# Escherichia coli garK Glycerate 2-kinase

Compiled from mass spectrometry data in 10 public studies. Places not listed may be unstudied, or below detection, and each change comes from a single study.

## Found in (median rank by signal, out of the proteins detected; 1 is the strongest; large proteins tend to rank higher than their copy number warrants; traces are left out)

• cultured cells: rank 1400 of 2500 (7 studies, 280 to 1700)

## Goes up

• periplasmic hGH production (Hbp signal peptide) vs empty vector, in Escherichia coli W3110 Δrha cells carrying a rhamnose-inducible expression vector, grown in LB: quantified only in Hbp-hGH (n=3)

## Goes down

• sdsR deletion vs wild type, in Escherichia coli K-12 MG1655 cells grown in Gutnick minimal medium and nitrogen-starved for 24 h: 1.5× (n=3)
• lon E240K suppressor vs rnpA49 parent, both at 30 C, in Escherichia coli K-12 MG1655 cultures: 1.9× (n=2)
• lon E240K suppressor vs rnpA49 parent, both at 40 C, in Escherichia coli K-12 MG1655 cultures: 1.5× (n=2)
• 5x rnpA49 amplification vs rnpA49 parent, both at 30 C, in Escherichia coli K-12 MG1655 cultures: 1.6× (n=2)
• 5x rnpA49 amplification vs rnpA49 parent, both at 40 C, in Escherichia coli K-12 MG1655 cultures: 1.5× (n=2)
• tolC ybjP double deletion vs wild type, exponential phase, in Escherichia coli BW25113 cells grown in Mueller Hinton broth, exponential phase: 1.7× (n=3)